Title: Caenorhabditis elegans hgrs-1, Hepatocyte growth factor-regulated tyrosine kinase substrate

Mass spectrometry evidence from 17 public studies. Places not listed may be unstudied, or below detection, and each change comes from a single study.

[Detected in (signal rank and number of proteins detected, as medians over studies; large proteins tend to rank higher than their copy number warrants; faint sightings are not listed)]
- young adult  rank 1400 of 5200 (2 studies, 1100 to 1700)
- whole organism  rank 1300 of 4500 (5 studies, 960 to 2200)
- whole animal  rank 1800 of 5200 (2 studies, 1600 to 2000)
- embryo  rank 1200 of 1900 (1 study)
- dauer larva  rank 1700 of 3100 (1 study)
- whole body  rank 2400 of 5100 (5 studies, 1200 to 3500)
- larva  rank 2100 of 3300 (1 study)

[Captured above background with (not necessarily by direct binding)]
- TurboID::NPP-14 pull-down vs TurboID::PIE-1 3'UTR control [TurboID proximity-labelling pull-downs from adult Caenorhabditis elegans]: 2.6x (n=3)